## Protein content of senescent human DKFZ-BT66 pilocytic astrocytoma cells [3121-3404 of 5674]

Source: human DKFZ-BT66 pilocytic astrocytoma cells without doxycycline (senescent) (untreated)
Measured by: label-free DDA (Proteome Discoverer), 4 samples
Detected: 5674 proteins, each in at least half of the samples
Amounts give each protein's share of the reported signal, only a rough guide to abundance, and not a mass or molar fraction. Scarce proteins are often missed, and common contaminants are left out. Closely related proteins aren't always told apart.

LMF2 Lipase maturation factor 2: 15 ppm
GOLM2 Protein GOLM2: 15 ppm
UBQLN2 Ubiquilin-2: 15 ppm
IFIT5 Interferon-induced protein with tetratricopeptide repeats 5: 15 ppm
ENSEMBL:ENSBTAP00000032840 (Bos taurus) similar to apolipoprotein B, partial: 15 ppm
TERF2IP Telomeric repeat-binding factor 2-interacting protein 1: 15 ppm
ELMOD2 ELMO domain-containing protein 2: 15 ppm
TMEM126A Transmembrane protein 126A: 15 ppm
HDHD5 Haloacid dehalogenase-like hydrolase domain-containing 5: 15 ppm
PHF3 PHD finger protein 3: 15 ppm
PIN4 Peptidyl-prolyl cis-trans isomerase NIMA-interacting 4: 15 ppm
OTUD4 OTU domain-containing protein 4: 15 ppm
NBN Nibrin: 15 ppm
SNAPIN SNARE-associated protein Snapin: 15 ppm
TSC22D4 TSC22 domain family protein 4: 15 ppm
IRGQ Immunity-related GTPase family Q protein: 15 ppm
MEAK7 MTOR-associated protein MEAK7: 15 ppm
ARHGAP18 Rho GTPase-activating protein 18: 15 ppm
ANXA3 Annexin A3: 15 ppm
H3C15 Histone H3.2: 15 ppm
TMEM131 Transmembrane protein 131: 15 ppm
ASH2L Set1/Ash2 histone methyltransferase complex subunit ASH2: 15 ppm
RANBP9 Ran-binding protein 9: 15 ppm
MAP2K3 Dual specificity mitogen-activated protein kinase kinase 3: 15 ppm
SH3KBP1 SH3 domain-containing kinase-binding protein 1: 15 ppm
DAP Death-associated protein 1: 15 ppm
PPIC Peptidyl-prolyl cis-trans isomerase C: 15 ppm
MRPS9 Small ribosomal subunit protein uS9m: 15 ppm
ATP6V0A2 V-type proton ATPase 116 kDa subunit a 2: 14 ppm
GGCT Gamma-glutamylcyclotransferase: 14 ppm
TTC19 Tetratricopeptide repeat protein 19, mitochondrial: 14 ppm
ENSEMBL:ENSBTAP00000007350 (Bos taurus) similar to Complement C4-A precursor: 14 ppm
SIGMAR1 Sigma non-opioid intracellular receptor 1: 14 ppm
NEXN Nexilin: 14 ppm
PIEZO1 Piezo-type mechanosensitive ion channel component 1: 14 ppm
NOSIP Nitric oxide synthase-interacting protein: 14 ppm
DUSP23 Dual specificity protein phosphatase 23: 14 ppm
TTC1 Tetratricopeptide repeat protein 1: 14 ppm
DAXX Death domain-associated protein 6: 14 ppm
ENG Endoglin: 14 ppm
RSAD2 S-adenosylmethionine-dependent nucleotide dehydratase RSAD2: 14 ppm
UFC1 Ubiquitin-fold modifier-conjugating enzyme 1: 14 ppm
ATAD2 ATPase family AAA domain-containing protein 2: 14 ppm
GSK3A Glycogen synthase kinase-3 alpha: 14 ppm
PAF1 RNA polymerase II-associated factor 1 homolog: 14 ppm
GLT8D1 Glycosyltransferase 8 domain-containing protein 1: 14 ppm
MSRA Mitochondrial peptide methionine sulfoxide reductase: 14 ppm
OXR1 Oxidation resistance protein 1: 14 ppm
GEMIN4 Gem-associated protein 4: 14 ppm
RAB34 Ras-related protein Rab-34: 14 ppm
PCDH7 Protocadherin-7: 14 ppm
DUSP3 Dual specificity protein phosphatase 3: 14 ppm
THOC6 THO complex subunit 6: 14 ppm
ATXN2 Ataxin-2: 14 ppm
MICALL2 MICAL-like protein 2: 14 ppm
C9orf78 Splicing factor C9orf78: 14 ppm
MOB4 MOB-like protein phocein: 14 ppm
LARP4 La-related protein 4: 14 ppm
SORBS3 Vinexin: 14 ppm
SRBD1 S1 RNA-binding domain-containing protein 1: 14 ppm
ARHGEF1 Rho guanine nucleotide exchange factor 1: 14 ppm
PDCL3 Phosducin-like protein 3: 14 ppm
LRRC8A Volume-regulated anion channel subunit LRRC8A: 14 ppm
SLC30A1 Proton-coupled zinc antiporter SLC30A1: 14 ppm
PDCD11 Protein RRP5 homolog: 14 ppm
GNL2 Nucleolar GTP-binding protein 2: 14 ppm
TRIR Telomerase RNA component interacting RNase: 14 ppm
HSDL1 Inactive hydroxysteroid dehydrogenase-like protein 1: 14 ppm
GRWD1 Glutamate-rich WD repeat-containing protein 1: 14 ppm
ARL6IP4 ADP-ribosylation factor-like protein 6-interacting protein 4: 14 ppm
PEX11B Peroxisomal membrane protein 11B: 14 ppm
ENOPH1 Enolase-phosphatase E1: 14 ppm
MELTF Melanotransferrin: 14 ppm
EPS8 Epidermal growth factor receptor kinase substrate 8: 14 ppm
ACYP1 Acylphosphatase-1: 14 ppm
RDH14 Retinol dehydrogenase 14: 14 ppm
FMNL1 Formin-like protein 1: 14 ppm
MBD3 Methyl-CpG-binding domain protein 3: 14 ppm
CDK5 Cyclin-dependent kinase 5: 14 ppm
YTHDF3 YTH domain-containing family protein 3: 14 ppm
CHTOP Chromatin target of PRMT1 protein: 14 ppm
TK1 Thymidine kinase, cytosolic: 14 ppm
NHP2 H/ACA ribonucleoprotein complex subunit 2: 14 ppm
PPCS Phosphopantothenate--cysteine ligase: 14 ppm
MSH3 DNA mismatch repair protein Msh3: 14 ppm
CAV2 Caveolin-2: 14 ppm
BRIX1 Ribosome biogenesis protein BRX1 homolog: 14 ppm
DPM3 Dolichol-phosphate mannosyltransferase subunit 3: 14 ppm
PLEKHO2 Pleckstrin homology domain-containing family O member 2: 14 ppm
SYVN1 E3 ubiquitin-protein ligase synoviolin: 14 ppm
MFSD10 Major facilitator superfamily domain-containing protein 10: 14 ppm
TNFAIP2 Tumor necrosis factor alpha-induced protein 2: 14 ppm
MRPS25 Small ribosomal subunit protein mS25: 14 ppm
ARFGAP2 ADP-ribosylation factor GTPase-activating protein 2: 14 ppm
CD2BP2 CD2 antigen cytoplasmic tail-binding protein 2: 14 ppm
ZBTB7A Zinc finger and BTB domain-containing protein 7A: 14 ppm
POLR2J DNA-directed RNA polymerase II subunit RPB11-a: 14 ppm
SHFL Shiftless antiviral inhibitor of ribosomal frameshifting protein: 14 ppm
MEN1 Menin: 14 ppm
UCHL3 Ubiquitin carboxyl-terminal hydrolase isozyme L3: 14 ppm
ADAM17 Disintegrin and metalloproteinase domain-containing protein 17: 14 ppm
GNPNAT1 Glucosamine 6-phosphate N-acetyltransferase: 13 ppm
ASF1A Histone chaperone ASF1A: 13 ppm
JUN Transcription factor Jun: 13 ppm
TOMM20 Mitochondrial import receptor subunit TOM20 homolog: 13 ppm
RBM15B Putative RNA-binding protein 15B: 13 ppm
KLC2 Kinesin light chain 2: 13 ppm
HAGH Hydroxyacylglutathione hydrolase, mitochondrial: 13 ppm
OPLAH 5-oxoprolinase: 13 ppm
UBE3C Ubiquitin-protein ligase E3C: 13 ppm
TUBGCP2 Gamma-tubulin complex component 2: 13 ppm
LDLR Low-density lipoprotein receptor: 13 ppm
FBLIM1 Filamin-binding LIM protein 1: 13 ppm
RAP1A Ras-related protein Rap-1A: 13 ppm
DGLUCY D-glutamate cyclase, mitochondrial: 13 ppm
PUM1 Pumilio homolog 1: 13 ppm
MYCBP2 E3 ubiquitin-protein ligase MYCBP2: 13 ppm
RBM26 RNA-binding protein 26: 13 ppm
PROCR Endothelial protein C receptor: 13 ppm
FRG1 Protein FRG1: 13 ppm
TIMP2 Metalloproteinase inhibitor 2: 13 ppm
CIAO1 Probable cytosolic iron-sulfur protein assembly protein CIAO1: 13 ppm
KAT7 Histone acetyltransferase KAT7: 13 ppm
FADS2 Acyl-CoA 6-desaturase: 13 ppm
CUL4A Cullin-4A: 13 ppm
MTCL1 Microtubule cross-linking factor 1: 13 ppm
MIPEP Mitochondrial intermediate peptidase: 13 ppm
PHC2 Polyhomeotic-like protein 2: 13 ppm
PRPSAP1 Phosphoribosyl pyrophosphate synthase-associated protein 1: 13 ppm
AKAP10 A-kinase anchor protein 10, mitochondrial: 13 ppm
WDR43 WD repeat-containing protein 43: 13 ppm
GTF2E1 General transcription factor IIE subunit 1: 13 ppm
RRM2 Ribonucleoside-diphosphate reductase subunit M2: 13 ppm
TMEM245 Transmembrane protein 245: 13 ppm
NF1 Neurofibromin: 13 ppm
MCRIP1 Mapk-regulated corepressor-interacting protein 1: 13 ppm
MRPS30 Large ribosomal subunit protein mL65: 13 ppm
SPECC1 Cytospin-B: 13 ppm
TPRKB EKC/KEOPS complex subunit TPRKB: 13 ppm
LZTFL1 Leucine zipper transcription factor-like protein 1: 13 ppm
WDFY1 WD repeat and FYVE domain-containing protein 1: 13 ppm
OAS2 2'-5'-oligoadenylate synthase 2: 13 ppm
PGP Glycerol-3-phosphate phosphatase: 13 ppm
UACA Uveal autoantigen with coiled-coil domains and ankyrin repeats: 13 ppm
TRIM22 E3 ubiquitin-protein ligase TRIM22: 13 ppm
NOMO1 BOS complex subunit NOMO1: 13 ppm
AUP1 Lipid droplet-regulating VLDL assembly factor AUP1: 13 ppm
RINT1 RAD50-interacting protein 1: 13 ppm
XRCC1 DNA repair protein XRCC1: 13 ppm
BRD3 Bromodomain-containing protein 3: 13 ppm
NCAPD2 Condensin complex subunit 1: 13 ppm
RAB35 Ras-related protein Rab-35: 13 ppm
HLA-F HLA class I histocompatibility antigen, alpha chain F: 13 ppm
CCNY Cyclin-Y: 13 ppm
SREK1 Splicing regulatory glutamine/lysine-rich protein 1: 13 ppm
GSK3B Glycogen synthase kinase-3 beta: 13 ppm
HSD17B8 (3R)-3-hydroxyacyl-CoA dehydrogenase: 13 ppm
RAB2B Ras-related protein Rab-2B: 13 ppm
DDI2 Protein DDI1 homolog 2: 13 ppm
OVCA2 Esterase OVCA2: 13 ppm
EIF2AK4 eIF-2-alpha kinase GCN2: 13 ppm
TBK1 Serine/threonine-protein kinase TBK1: 13 ppm
DNAJB2 DnaJ homolog subfamily B member 2: 13 ppm
ECSIT Evolutionarily conserved signaling intermediate in Toll pathway, mitochondrial: 13 ppm
CLCC1 Chloride channel CLIC-like protein 1: 13 ppm
PYM1 Partner of Y14 and mago: 13 ppm
ARHGEF12 Rho guanine nucleotide exchange factor 12: 13 ppm
SCFD2 Sec1 family domain-containing protein 2: 13 ppm
JAM3 Junctional adhesion molecule C: 13 ppm
XPC DNA repair protein complementing XP-C cells: 13 ppm
CTNNAL1 Alpha-catulin: 13 ppm
DNAJC19 Mitochondrial import inner membrane translocase subunit TIM14: 13 ppm
GYS1 Glycogen [starch] synthase, muscle: 13 ppm
SMAD3 Mothers against decapentaplegic homolog 3: 13 ppm
NEDD4 E3 ubiquitin-protein ligase NEDD4: 13 ppm
DTX3L E3 ubiquitin-protein ligase DTX3L: 13 ppm
DENR Density-regulated protein: 12 ppm
PTDSS2 Phosphatidylserine synthase 2: 12 ppm
SLIT2 Slit homolog 2 protein: 12 ppm
MGARP Protein MGARP: 12 ppm
PDZRN3 E3 ubiquitin-protein ligase PDZRN3: 12 ppm
STAM2 Signal transducing adapter molecule 2: 12 ppm
ABR Active breakpoint cluster region-related protein: 12 ppm
MSI1 RNA-binding protein Musashi homolog 1: 12 ppm
ZZEF1 Zinc finger ZZ-type and EF-hand domain-containing protein 1: 12 ppm
MRPS10 Small ribosomal subunit protein uS10m: 12 ppm
XAB2 Pre-mRNA-splicing factor SYF1: 12 ppm
TNFSF9 Tumor necrosis factor ligand superfamily member 9: 12 ppm
MTOR Serine/threonine-protein kinase mTOR: 12 ppm
FASTKD5 FAST kinase domain-containing protein 5, mitochondrial: 12 ppm
REPS2 RalBP1-associated Eps domain-containing protein 2: 12 ppm
QNG1 Queuosine 5'-phosphate N-glycosylase/hydrolase: 12 ppm
ARIH1 E3 ubiquitin-protein ligase ARIH1: 12 ppm
DAPK3 Death-associated protein kinase 3: 12 ppm
AKAP17A A-kinase anchor protein 17A: 12 ppm
TBC1D13 TBC1 domain family member 13: 12 ppm
NAV1 Neuron navigator 1: 12 ppm
ARHGDIB Rho GDP-dissociation inhibitor 2: 12 ppm
SNX12 Sorting nexin-12: 12 ppm
RBMX2 RNA-binding motif protein, X-linked 2: 12 ppm
PANX1 Pannexin-1: 12 ppm
HACL1 2-hydroxyacyl-CoA lyase 1: 12 ppm
HYCC1 Hyccin: 12 ppm
H2AC20 Histone H2A type 2-C: 12 ppm
SIK3 Serine/threonine-protein kinase SIK3: 12 ppm
GOSR1 Golgi SNAP receptor complex member 1: 12 ppm
UPP1 Uridine phosphorylase 1: 12 ppm
NOTCH2 Neurogenic locus notch homolog protein 2: 12 ppm
COMMD5 COMM domain-containing protein 5: 12 ppm
NCALD Neurocalcin-delta: 12 ppm
TGFB2 Transforming growth factor beta-2 proprotein: 12 ppm
AGPAT3 1-acyl-sn-glycerol-3-phosphate acyltransferase gamma: 12 ppm
EXOC7 Exocyst complex component 7: 12 ppm
ATAD3B ATPase family AAA domain-containing protein 3B: 12 ppm
CPSF4 Cleavage and polyadenylation specificity factor subunit 4: 12 ppm
KRAS GTPase KRas: 12 ppm
SMNDC1 Survival of motor neuron-related-splicing factor 30: 12 ppm
AGPAT4 1-acyl-sn-glycerol-3-phosphate acyltransferase delta: 12 ppm
RBM17 Splicing factor 45: 12 ppm
AGTPBP1 Cytosolic carboxypeptidase 1: 12 ppm
WDR6 tRNA (34-2'-O)-methyltransferase regulator WDR6: 12 ppm
STK3 Serine/threonine-protein kinase 3: 12 ppm
PCNT Pericentrin: 12 ppm
DCUN1D5 DCN1-like protein 5: 12 ppm
THOC1 THO complex subunit 1: 12 ppm
MRPS17 Small ribosomal subunit protein uS17m: 12 ppm
SPPL2A Signal peptide peptidase-like 2A: 12 ppm
ERCC5 DNA excision repair protein ERCC-5: 12 ppm
STX6 Syntaxin-6: 12 ppm
DRG2 Developmentally-regulated GTP-binding protein 2: 12 ppm
NOPCHAP1 NOP protein chaperone 1: 12 ppm
ZNF121 Zinc finger protein 121: 12 ppm
MED1 Mediator of RNA polymerase II transcription subunit 1: 12 ppm
RBMS1 RNA-binding motif, single-stranded-interacting protein 1: 12 ppm
HSP90AB4P Putative heat shock protein HSP 90-beta 4: 12 ppm
NOC2L Nucleolar complex protein 2 homolog: 12 ppm
USP15 Ubiquitin carboxyl-terminal hydrolase 15: 12 ppm
BLTP1 Bridge-like lipid transfer protein family member 1: 12 ppm
ABI2 Abl interactor 2: 12 ppm
PES1 Pescadillo homolog: 12 ppm
GLDC Glycine dehydrogenase (decarboxylating), mitochondrial: 12 ppm
RBBP5 Retinoblastoma-binding protein 5: 12 ppm
DYNLT1 Dynein light chain Tctex-type 1: 12 ppm
RHBDF1 Inactive rhomboid protein 1: 12 ppm
CCDC22 Coiled-coil domain-containing protein 22: 12 ppm
UTP4 U3 small nucleolar RNA-associated protein 4 homolog: 12 ppm
IFIH1 Interferon-induced helicase C domain-containing protein 1: 12 ppm
CLIP2 CAP-Gly domain-containing linker protein 2: 12 ppm
PPP6R3 Serine/threonine-protein phosphatase 6 regulatory subunit 3: 12 ppm
MCEE Methylmalonyl-CoA epimerase, mitochondrial: 12 ppm
GJA1 Gap junction alpha-1 protein: 12 ppm
GRB10 Growth factor receptor-bound protein 10: 12 ppm
ARAP3 Arf-GAP with Rho-GAP domain, ANK repeat and PH domain-containing protein 3: 12 ppm
SLC12A9 Solute carrier family 12 member 9: 12 ppm
FMNL2 Formin-like protein 2: 12 ppm
KHDRBS3 KH domain-containing, RNA-binding, signal transduction-associated protein 3: 12 ppm
C4B Complement C4-B: 12 ppm
BCAT1 Branched-chain-amino-acid aminotransferase, cytosolic: 12 ppm
EHBP1L1 EH domain-binding protein 1-like protein 1: 12 ppm
HPS6 BLOC-2 complex member HPS6: 12 ppm
MYO10 Unconventional myosin-X: 12 ppm
FLAD1 FAD synthase: 11 ppm
POLR2H DNA-directed RNA polymerases I, II, and III subunit RPABC3: 11 ppm
SCRN2 Secernin-2: 11 ppm
GNPAT Dihydroxyacetone phosphate acyltransferase: 11 ppm
NUMB Protein numb homolog: 11 ppm
RHBDF2 Inactive rhomboid protein 2: 11 ppm
PHF21A PHD finger protein 21A: 11 ppm
SLC25A25 Mitochondrial adenyl nucleotide antiporter SLC25A25: 11 ppm
SUMF1 Formylglycine-generating enzyme: 11 ppm
PAM16 Mitochondrial import inner membrane translocase subunit TIM16: 11 ppm
YIPF3 Protein YIPF3: 11 ppm
DERL2 Derlin-2: 11 ppm
MAPRE2 Microtubule-associated protein RP/EB family member 2: 11 ppm
SURF1 Surfeit locus protein 1: 11 ppm
BCL3 B-cell lymphoma 3 protein: 11 ppm
ANAPC7 Anaphase-promoting complex subunit 7: 11 ppm
TMEM115 Transmembrane protein 115: 11 ppm
USP28 Ubiquitin carboxyl-terminal hydrolase 28: 11 ppm
RANBP10 Ran-binding protein 10: 11 ppm
TRMT6 tRNA (adenine(58)-N(1))-methyltransferase non-catalytic subunit TRM6: 11 ppm
GUK1 Guanylate kinase: 11 ppm
PLEKHA4 Pleckstrin homology domain-containing family A member 4: 11 ppm
NLRX1 NLR family member X1: 11 ppm